# MMP0429, DUF211 domain-containing protein, Methanococcus maripaludis [Q6M042]

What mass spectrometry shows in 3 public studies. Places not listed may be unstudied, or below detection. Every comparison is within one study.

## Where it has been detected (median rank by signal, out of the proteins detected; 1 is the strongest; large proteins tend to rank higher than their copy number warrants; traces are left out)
cultured cells (Methanococcus maripaludis with Desulfovibrio vulgaris): no. 790 of 3000 (1 study)
cultured cells: no. 450 of 730 (3 studies, 280 to 490)

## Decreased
syntrophic coculture of Methanococcus maripaludis and Desulfovibrio vulgaris; HR2 coculture sample 300 vs ancestral coculture: 2.6× (n=5)
syntrophic coculture of Methanococcus maripaludis and Desulfovibrio vulgaris; HR2 coculture sample 1000 vs ancestral coculture: 2.5× (n=5)